# capns1a – Calpain small subunit 1a, Danio rerio [Q1LYC9]

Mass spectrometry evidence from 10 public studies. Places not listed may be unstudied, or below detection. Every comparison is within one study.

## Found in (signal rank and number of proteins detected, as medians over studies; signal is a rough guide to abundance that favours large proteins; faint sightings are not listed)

sperm  no. 780 of 4700 (1 study)
PAC2 cells  no. 920 of 6400 (1 study)
embryo  no. 370 of 1000 (2 studies, 280 to 470)
larval trunk  no. 950 of 5700 (1 study)
atrium  no. 1000 of 5300 (1 study)
eye  no. 770 of 2700 (1 study)
ventricle  no. 1300 of 5000 (1 study)
endothelial cells  no. 1300 of 2000 (1 study)
liver  no. 2300 of 5200 (1 study)

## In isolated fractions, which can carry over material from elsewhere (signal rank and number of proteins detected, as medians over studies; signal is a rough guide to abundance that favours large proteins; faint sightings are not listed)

lens, cortex  no. 170 of 1600 (1 study)
lens, nucleus  no. 200 of 1500 (1 study)

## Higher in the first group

day 28 (late stationary phase) vs day 4 (early exponential phase), in zebrafish PAC2 embryonic cell line cultured cells: 1.5x (n=3)